== NADH-ubiquinone oxidoreductase 75 kDa subunit, mitochondrial (APZ42_021384) in Daphnia magna ==

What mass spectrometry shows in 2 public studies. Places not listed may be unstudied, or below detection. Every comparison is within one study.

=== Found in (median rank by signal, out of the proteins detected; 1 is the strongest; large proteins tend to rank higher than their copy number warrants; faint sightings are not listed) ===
whole body	rank 380 of 4400 (1 study)
whole organism	rank 290 of 2300 (1 study)
gut	rank 580 of 5000 (1 study)